Title: HTH-type transcriptional regulator BetI (betI), Pseudomonas aeruginosa

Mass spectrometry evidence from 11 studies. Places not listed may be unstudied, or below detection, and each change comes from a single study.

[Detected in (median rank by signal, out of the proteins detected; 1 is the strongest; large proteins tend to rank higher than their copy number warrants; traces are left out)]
  cultured cells (Pseudomonas aeruginosa with Pseudomonas phage WCHPA-P1) [rank 1500 of 3400 (1 study)]
  cultured cells [rank 1700 of 3000 (9 studies, middle half 1600 to 2000)]
  cultured cells (Pseudomonas aeruginosa with Pseudomonas phage phiKZ) [rank 2100 of 3300 (1 study)]

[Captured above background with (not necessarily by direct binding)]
  streptavidin enrichments of D3 probe-labelled proteins from Pseudomonas aeruginosa PAO1 cells | 100 µM D3 probe enrichment vs DMSO | 2.2-fold (n=4)